# Solanum lycopersicum LOC101055519 alanine--glyoxylate transaminase

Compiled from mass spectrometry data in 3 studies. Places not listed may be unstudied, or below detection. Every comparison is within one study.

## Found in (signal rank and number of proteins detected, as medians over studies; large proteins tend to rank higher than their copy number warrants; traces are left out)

  leaf — #710 of 2100 (1 study)
  stamen — #980 of 2100 (1 study)

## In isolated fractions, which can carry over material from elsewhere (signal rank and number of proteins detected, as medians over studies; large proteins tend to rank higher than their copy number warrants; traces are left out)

  leaf, apoplast — #120 of 520 (1 study)